PBC2 (Proteasome subunit beta type-3-B), Arabidopsis thaliana [O81153]

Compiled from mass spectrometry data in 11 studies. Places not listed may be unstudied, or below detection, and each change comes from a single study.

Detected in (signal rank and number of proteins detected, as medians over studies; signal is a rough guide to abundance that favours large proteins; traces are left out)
seed	rank 1600 of 4600 (2 studies, 740 to 2500)
root	rank 3500 of 7100 (4 studies, 2300 to 4400)
seedling	rank 3500 of 6100 (3 studies, 2500 to 4300)

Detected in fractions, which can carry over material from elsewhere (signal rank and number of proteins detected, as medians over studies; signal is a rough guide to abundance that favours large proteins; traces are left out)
cell suspension culture, soluble fraction	rank 650 of 6000 (1 study)

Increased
G. diazotrophicus PAL5 volatiles (21 days) vs no volatiles [roots of Arabidopsis thaliana seedlings]: 1.7x (n=3)
carbon starvation vs control with carbon [Arabidopsis thaliana Col-0 plants]: 1.6x (n=4)
carbon starvation vs control with carbon, in atg7 knockout [Arabidopsis thaliana plants]: 1.7x (n=4)
carbon starvation vs control with carbon, in atg8 nine-gene mutant [Arabidopsis thaliana plants]: 1.7x (n=4)